C53B7.2 (TIL domain-containing protein) in Caenorhabditis elegans

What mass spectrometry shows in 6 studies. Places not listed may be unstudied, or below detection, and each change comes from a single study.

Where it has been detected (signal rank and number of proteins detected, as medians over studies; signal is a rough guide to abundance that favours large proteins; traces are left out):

  adult worm [no. 250 of 1900 (1 study)]
  whole organism [no. 2300 of 4300 (2 studies, 2200 to 2400)]
  whole body [no. 3000 of 4900 (2 studies, 2700 to 3200)]

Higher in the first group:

  adult day 10 vs adult day 1 [single whole adult Caenorhabditis elegans worms]: 12× (n=10)
  adult day 5 vs adult day 1 [single whole adult Caenorhabditis elegans worms]: 2.8× (n=11)
  adult day 10 vs adult day 5 [single whole adult Caenorhabditis elegans worms]: 4× (n=10)
  day 5 vs day 1 of adulthood, wild type [whole adult C. elegans worms]: 3.5× (n=4)
  day 15 vs day 1 of adulthood, wild type [whole adult C. elegans worms]: 6.8× (n=4)
  adult day 12 vs adult day 2, both control RNAi [whole adult Caenorhabditis elegans worms fed E. coli HT115]: 6.7× (n=5)